ZDHHC17, Palmitoyltransferase ZDHHC17 in Homo sapiens

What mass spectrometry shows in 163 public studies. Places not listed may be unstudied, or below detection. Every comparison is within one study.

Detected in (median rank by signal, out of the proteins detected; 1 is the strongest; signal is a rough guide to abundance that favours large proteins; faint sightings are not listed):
• myotubes: #780 of 4800 (1 study)
• IMR-90 cells: #1600 of 7500 (1 study)
• differentiated neural progenitor cells: #2700 of 5900 (1 study)
• D283 Med cells: #3500 of 9600 (1 study)
• TT cells: #3200 of 8100 (1 study)
• CD4+ CAR-T cells: #2600 of 5100 (1 study)
• synovial membrane: #3000 of 7000 (1 study)
• prefrontal cortex: #3400 of 8500 (1 study)
• ARPE-19 cells: #3400 of 8300 (1 study)
• dentate gyrus: #2600 of 4900 (1 study)
• iPSC-derived cortical neurons: #2800 of 5500 (2 studies, 2300 to 3300)
• iPSC-derived cardioids: #2700 of 4600 (1 study)
• LS180 cells: #4300 of 11000 (1 study)
• proximal tubular epithelial cells: #3300 of 6400 (1 study)
• induced neurons: #3700 of 7600 (3 studies, 3600 to 4400)
• Huh7 cells (Homo sapiens with Severe acute respiratory syndrome coronavirus 2): #3700 of 7600 (1 study)
• lentoid bodies: #4100 of 8700 (1 study)
• OV231 cells: #3800 of 7200 (1 study)
• iPSC-derived astrocytes (Homo sapiens with JC polyomavirus): #3900 of 7600 (1 study)
• THP-1 macrophages: #3400 of 5600 (1 study)
• HEK293T cells (Homo sapiens with Severe acute respiratory syndrome coronavirus 2): #3300 of 5200 (1 study)
• mesangial cells: #3800 of 6800 (1 study)
• iPSC-derived neurons: #4000 of 7500 (4 studies, 1300 to 5200)
• neural stem cells: #4300 of 8400 (2 studies, 3700 to 4800)
• embryonic stem cells: #4500 of 9300 (2 studies, 4400 to 4600)
• astrocytes: #3500 of 5600 (1 study)
• induced hepatocytes: #3600 of 5900 (1 study)
• 293T cells: #4100 of 7600 (1 study)
• OVCAR-3 cells: #4100 of 7300 (1 study)
• iPSC-derived neural cells: #4300 of 8300 (1 study)
• THP-1 cells: #3400 of 5200 (2 studies, 2900 to 4000)
• 293T cells (Homo sapiens with Severe acute respiratory syndrome coronavirus 2): #4200 of 7600 (1 study)
• Ewing sarcoma cells: #4100 of 7300 (1 study)
• Huh7 cells (Homo sapiens with MERS coronavirus): #4000 of 6900 (1 study)
• Mast97 cells: #4500 of 8700 (1 study)
• neurons: #3700 of 5800 (1 study)
• astrocytes (Homo sapiens with Human immunodeficiency virus 1 with Severe acute respiratory syndrome coronavirus 2): #3600 of 5600 (1 study)
• HT-1080 cells: #4600 of 8900 (1 study)
• renal proximal tubular epithelial cells: #3900 of 6400 (1 study)
• fibroblasts: #4300 of 7600 (1 study)
• renal proximal tubular epithelial cells (Homo sapiens with BK polyomavirus): #3900 of 6400 (1 study)
• astrocytes (Homo sapiens with Severe acute respiratory syndrome coronavirus 2): #3700 of 5600 (1 study)
• HAP1 cells: #4300 of 7100 (3 studies, 3500 to 5000)
• N/TERT-1 keratinocytes: #4200 of 6900 (1 study)
• double-positive cells: #3900 of 5800 (1 study)
• TIG-3 cells: #4200 of 6700 (1 study)
• kidney tubular epithelial cells: #4900 of 9200 (1 study)
• MAST109 cells: #4800 of 8700 (1 study)
• iPSC-derived astrocytes: #4300 of 6900 (2 studies, 4100 to 4400)
• HEK293T cells: #4100 of 6400 (3 studies, 3800 to 6500)
• T47D cells: #4300 of 6900 (1 study)
• pancreatic islets: #4300 of 6900 (1 study)
• induced pluripotent stem cells: #4600 of 7800 (5 studies, 3500 to 5000)
• embryoid bodies: #4500 of 7200 (1 study)
• MCF7 cells: #4500 of 7400 (4 studies, 4100 to 4600)
• dermal fibroblasts: #4000 of 5900 (1 study)
• Calu-3 cells: #4500 of 7400 (1 study)
• RKO cells: #4500 of 7100 (2 studies)
• iPSC-derived dopaminergic neurons: #5000 of 8800 (1 study)
• HEK293 cells: #4600 of 7600 (10 studies, middle half 3300 to 5400)
• ovarian tumor: #5100 of 8900 (1 study)
• A549 cells: #4600 of 7500 (7 studies, 2900 to 5700)
• osteoblasts: #4500 of 7100 (1 study)
• MDA-MB-231 cells: #5200 of 9300 (5 studies, 4400 to 6300)
• SK-N-BE(2) cells: #4700 of 7600 (1 study)
• LNCaP cells: #4300 of 6300 (1 study)
• Huh7 cells (Homo sapiens with SARS coronavirus): #4400 of 6500 (1 study)
• Huh7 cells: #4900 of 7900 (4 studies, 3700 to 7000)
• mesenchymal stem cells: #4700 of 7200 (2 studies, 4100 to 5200)
• SW620 cells: #4700 of 7200 (1 study)
• PEO1 cells: #4400 of 6300 (1 study)
• thoracic aorta: #4600 of 6800 (1 study)
• hTERT RPE-1 cells: #4900 of 7800 (2 studies, 4100 to 5700)
• bone marrow mesenchymal stem cells: #4700 of 7100 (1 study)
• KM12C cells: #4600 of 6800 (1 study)
• SU.86.86 cells: #5000 of 7900 (1 study)
• medulloblastoma: #5100 of 8200 (1 study)
• Caco-2 cells: #4800 of 7400 (1 study)
• HCT116 cells: #5200 of 8500 (6 studies, 4400 to 6800)
• U2OS cells: #5100 of 8300 (2 studies, 4900 to 5400)
• medulloblastoma tumor: #5100 of 8300 (1 study)
• H441 cells: #4900 of 7600 (1 study)
• Caco-2 cells (Homo sapiens with Severe acute respiratory syndrome coronavirus 2): #4900 of 7400 (1 study)
• Calu-3 cells (Homo sapiens with Severe acute respiratory syndrome coronavirus 2): #4900 of 7400 (1 study)
• DAOY cells: #4800 of 7000 (1 study)
• SH-SY5Y cells: #5400 of 9000 (4 studies, 4700 to 5900)
• CD4+ T cells: #5000 of 7700 (1 study)
• giant cell tumor of bone cells: #4800 of 7000 (1 study)
• HepG2 cells: #5200 of 8000 (6 studies, 1800 to 6300)
• OV81.2 cells: #4900 of 7200 (1 study)
• foreskin fibroblasts: #4900 of 7200 (1 study)
• valve interstitial cells: #5100 of 7600 (1 study)
• KCNR cells: #5500 of 8700 (1 study)
• cerebral organoids: #5300 of 7800 (1 study)
• A-498 cells: #5100 of 7400 (1 study)
• prostate cancer cells: #5900 of 9600 (1 study)
• cultured cancer cells: #5500 of 8300 (1 study)
• A375 cells: #5800 of 9000 (1 study)
• KYSE-270 cells: #5600 of 8300 (1 study)
• PANC-1 cells: #5700 of 8400 (3 studies, 4300 to 5800)
• COR-L24 cells: #5800 of 8500 (1 study)
• NCI-H660 cells: #6100 of 9500 (1 study)
• trophectoderm-like cells: #5900 of 8600 (1 study)
• iPSC-derived cardiomyocytes: #6800 of 11000 (1 study)
• PC-3 cells: #6100 of 9000 (1 study)
• Merkel cell carcinoma xenograft tumor (Homo sapiens with Mus musculus): #6800 of 11000 (1 study)
• colorectal tumor: #6800 of 10000 (1 study)
• 1321N1 cells: #7300 of 11000 (1 study)

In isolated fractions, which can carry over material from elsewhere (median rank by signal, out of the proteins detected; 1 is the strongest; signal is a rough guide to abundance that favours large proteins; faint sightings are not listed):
• A549 cells, early endosomes (Homo sapiens with Influenza A virus): #1200 of 7400 (1 study)
• HEK293T cells, extracellular vesicles: #690 of 2500 (1 study)

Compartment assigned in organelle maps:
• golgi apparatus: Flp-In 293 cells, liver, HEK293 cells, SGBS adipocytes, CFBE41o- cells
• Golgi apparatus, including endosome and lysosome: HCC827 cells, MCF7 cells, U251 cells

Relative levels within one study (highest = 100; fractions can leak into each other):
• SUP-B15 cells 100, MOLT-13 cells 73, COG-LL-355h cells 68, Kasumi-2 cells 66, down to COG-LL-356h cells 40
• TT cells 100, SU.86.86 cells 28, COR-L24 cells 22, KYSE-270 cells 20
• GIN28 cells 100, astrocytes 38
• fractions of HEK293T cells: REEP5-positive ER membrane vesicles 100, microsomes 38, whole 13

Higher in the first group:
• human A375 melanoma cells; CR-1-31-B (10 nM, 36 h) vs DMSO: 2.5-fold (n=4)
• extracellular vesicles isolated from the interstitium of human colon tissue; colon tumour vs non-tumour mucosa: 3.2-fold (n=10)
• 10-week cortical organoids differentiated from human induced pluripotent stem cells vs human induced pluripotent stem cells (UCLiOO017-A-1 line); cortical organoids (IDMA medium) vs undifferentiated iPSCs: 1.7-fold (n=3)
• 10-week cortical organoids differentiated from human induced pluripotent stem cells vs human induced pluripotent stem cells (UCLiOO017-A-1 line); cortical organoids (BrainPhys medium) vs undifferentiated iPSCs: 2-fold (n=3)
• embryoid bodies differentiated from human hi12 iPSCs vs human hi12 induced pluripotent stem cells; embryoid bodies vs iPSCs: 1.4-fold (n=3)
• human HEK293T cells; chronic heat stress 39 °C for 4 days vs 37 °C, Hsp90α knockout: 1.6-fold (n=3)
• lysosomes purified from human HEK293T cells; LYSET knockout vs wild type: 4.1-fold (n=3)
• human HMC3 microglial cells; Torin2 (24 h) vs DMSO: 1.6-fold (n=3)
• H9 human embryonic stem cells differentiating into induced neurons by NGN2 induction; day 2 vs day 0 of neuronal differentiation: 1.4-fold (n=2)
• day-12 induced neurons derived from human H9 embryonic stem cells; ATG12 knockout vs wild type: 1.6-fold (n=3)
• human iPSC-derived cells carrying doxycycline-inducible NGN2, cultured feeder-free; day 7 of neuronal induction vs undifferentiated iPSCs: 1.8-fold (n=3)
• human iPSC-derived cells carrying doxycycline-inducible NGN2, cultured feeder-free; day 14 of neuronal induction vs undifferentiated iPSCs: 2.5-fold (n=3)
• human iPSC-derived cardiomyocytes; day 60 vs day 5 of maturation, cTnC D65A mutant: 6.4-fold (n=3)
• human KOLF2.1J iPSCs differentiated into neurons in culture; day 3 of neuronal differentiation vs undifferentiated iPSCs: 1.7-fold (n=5)
• human KOLF2.1J iPSCs differentiated into neurons in culture; day 7 of neuronal differentiation vs undifferentiated iPSCs: 2.2-fold (n=5)
• human KOLF2.1J iPSCs differentiated into neurons in culture; day 10 of neuronal differentiation vs undifferentiated iPSCs: 2-fold (n=5)
• human KOLF2.1J iPSCs differentiated into neurons in culture; day 14 of neuronal differentiation vs undifferentiated iPSCs: 1.8-fold (n=5)
• human KOLF2.1J iPSCs differentiated into neurons in culture; day 21 of neuronal differentiation vs undifferentiated iPSCs: 1.9-fold (n=5)
• human Ff-I01 iPSCs differentiated into hepatocyte-like cells in 2D culture; day 13 of differentiation vs day 0 iPSCs: 1.5-fold (n=3)
• human Ff-I01 iPSCs differentiated into hepatocyte-like cells in 2D culture; day 17 of differentiation vs day 0 iPSCs: 2-fold (n=2)
• lysosomes isolated by Lyso-IP from human K562 CRISPRi cells (total lysosomal extract); ATP6V1E1 knockdown vs non-targeting control: 1.7-fold (n=3)
• human KM-12 colorectal cancer cells; 100 nM CG-428 (2 h) vs DMSO: 1.5-fold (n=3)
• human LNCaP prostate cancer cells vs human RWPE-1 benign prostate epithelial cells; LNCaP prostate cancer cells vs benign RWPE-1 cells, both in MEM: 1.8-fold (n=3)
• human LNCaP cells grown in charcoal-stripped serum medium; 10 nM R1881 vs ethanol vehicle: 1.5-fold (n=3)
• human LNCaP cells; compound T (48 h) vs DMSO: 1.6-fold (n=3)
• human PC3 prostate cancer cells vs human RWPE-1 benign prostate epithelial cells; PC3 prostate cancer cells vs benign RWPE-1 cells, both in MEM: 2.2-fold (n=3)
• human SU-DHL-6 diffuse large B cell lymphoma cells; DOT1L inhibitor plus EZH2 inhibitor vs DMSO: 1.5-fold (n=4)
• human U1 promonocytic cells latently infected with HIV-1; prostratin vs untreated: 2.2-fold (n=3)
• human U1 promonocytic cells latently infected with HIV-1; DON vs untreated: 2-fold (n=3)
• human U1 promonocytic cells latently infected with HIV-1; DON plus prostratin vs untreated: 1.9-fold (n=3)
• human U937 promonocytic cells; DON vs untreated: 1.6-fold (n=3)
• human U937 promonocytic cells; DON plus prostratin vs untreated: 1.9-fold (n=3)
• human UM-Chor1 chordoma cells expressing Cas9; TBXT-inhibiting DARPin D4 vs control DARPin E3_5, both with IGFBP3 knockout: 1.7-fold (n=3)

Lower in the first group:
• human HEK293 wild-type cells; hypoxia (1% O2, 1 week) vs normoxia (21% O2): 1.9-fold (n=3)
• human MDA-MB-231 triple-negative breast cancer cells; radioresistant vs parental (radiosensitive): 2.4-fold (n=3)
• human PaTu-8902 pancreatic cancer cells; 5 uM brequinar (7 days) vs DMSO: 1.4-fold (n=3)
• human PaTu-8988T pancreatic cancer cells; 5 uM brequinar (24 h) vs DMSO: 1.3-fold (n=3)
• human RPE1 cells arrested in G1 with palbociclib; palbociclib alone (enlarged) vs palbociclib plus Torin1 for 6 days: 1.4-fold (n=3)
• human RPE1 cells arrested in G1 with palbociclib; enlarged cells vs contact-inhibited cells, both in palbociclib for 6 days: 1.5-fold (n=3)
• human U251 glioblastoma cells under continuous temozolomide treatment; temozolomide for 6 days vs untreated: 1.6-fold (n=5)
• tissue-engineered human veins; reconditioning with whole blood vs decellularized: 1.6-fold (n=15)

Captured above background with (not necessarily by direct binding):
• anti-FLAG pull-downs from human HaCaT keratinocytes expressing FLAG-tagged dengue virus envelope protein; wild-type envelope pull-down vs control pull-down: quantified only in HaCaT WT E (n=3)
• anti-FLAG pull-downs from human HaCaT keratinocytes expressing FLAG-tagged dengue virus envelope protein; E273T envelope pull-down vs control pull-down: quantified only in HaCaT E273T (n=3)
• probe-labelled, click-enriched proteins from human HEK293T cells overexpressing ZDHHC20; ZDHHC20(Y181G) vs wild-type ZDHHC20, both labelled with 18-Bz probe: 2.3-fold (n=4)
• acyl-biotin exchange pull-downs from human HEK293T cells; with hydroxylamine vs without hydroxylamine: quantified only in with hydroxylamine (n=2)
• anti-FLAG pull-downs from human HEK293T cells; FLAG-USP19 pull-down vs FLAG-MXRA8 pull-down: quantified only in USP19 bait (n=4)
• streptavidin pull-downs of biotinylated proteins from human umbilical vein endothelial cells (HUVEC); Rab27a-APEX2 pull-down vs NES-APEX2 pull-down: 3.8-fold (n=3)
• streptavidin pull-downs of biotinylated proteins from human umbilical vein endothelial cells (HUVEC); Rab3b-APEX2 pull-down vs NES-APEX2 pull-down: 6.9-fold (n=3)

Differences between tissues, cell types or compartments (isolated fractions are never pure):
• Homo sapiens A549 cells; late vs early endosomes, infected without amphotericin B: 3.7-fold lower (n=3)
• Homo sapiens CD4+ T cells; membrane/organelle fraction vs cytosol, resting cells: 2.3-fold higher (n=3)
• cortical brain tissue of healthy adult humans; isolated cerebral vessels vs bulk cortical tissue: 2.8-fold higher (n=4)
• Homo sapiens foreskin fibroblasts; nuclear vs cytoplasmic fraction, mock-infected: 4.4-fold higher (n=3)
• human HEK293T cells expressing cleavable epitope-tagged SEC61b; microsomes vs cell lysate: 2.1-fold higher (n=3)
• Homo sapiens iPSC-derived cortical neurons; neurites vs somata, wild-type ZNF804A: 2.8-fold lower (n=5)